## At1g66090 Disease resistance protein (TIR-NBS class), Arabidopsis thaliana

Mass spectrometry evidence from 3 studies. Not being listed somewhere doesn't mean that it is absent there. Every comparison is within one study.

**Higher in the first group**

• leaves of mature rosette of Arabidopsis thaliana | ciaf1-1 mutant vs wild type Col-0 | 1.9× (n=2)

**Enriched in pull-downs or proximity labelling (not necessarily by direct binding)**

• GFP-trap pull-downs from rosette leaves of Arabidopsis thaliana 6 h after Pf0-1 avrRps4 infiltration | YFP-PAD4 pull-down vs YFP alone | 5.2× (n=4)
• anti-GFP pull-downs from leaves of adult Arabidopsis thaliana plants inoculated with Pseudomonas syringae pv. tomato DC3000 hrcC- | YFP-RH3 pull-down vs untransformed control, Pst DC3000 hrcC- inoculated | quantified only in RH3 hrcC- (n=3)
• anti-GFP pull-downs from leaves of adult Arabidopsis thaliana plants inoculated with Pseudomonas syringae pv. tomato DC3000 (HopZ1a) | YFP-RH3 pull-down vs untransformed control, Pst DC3000 (HopZ1a) inoculated | 3× (n=3)